== Uncharacterized protein LOC107909843 (LOC107909843), Gossypium hirsutum ==

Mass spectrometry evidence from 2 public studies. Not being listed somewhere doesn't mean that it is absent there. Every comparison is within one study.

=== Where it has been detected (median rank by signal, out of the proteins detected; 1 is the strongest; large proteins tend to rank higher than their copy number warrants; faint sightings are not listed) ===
mature pollen | no. 430 of 4400 (1 study)
leaf | no. 470 of 3000 (1 study)
pollen, tetrad stage | no. 590 of 4400 (1 study)
pollen, binucleate microspore stage | no. 740 of 4500 (1 study)
pollen, uninucleate microspore stage | no. 760 of 4400 (1 study)
pollen | no. 480 of 810 (1 study)